HPA2, Histone acetyltransferase HPA2, Saccharomyces cerevisiae

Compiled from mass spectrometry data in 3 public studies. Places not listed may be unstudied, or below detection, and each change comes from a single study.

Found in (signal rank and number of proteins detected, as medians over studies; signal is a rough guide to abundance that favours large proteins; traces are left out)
• meiotic cells — #1300 of 2600 (1 study)

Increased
• diploid SK1 budding yeast cells | 10 h vs 0 h in sporulation medium | 1.5-fold (n=3)
• whole cells of Saccharomyces cerevisiae strain BY4741 | oleate vs glucose as carbon source | 2.1-fold (n=4)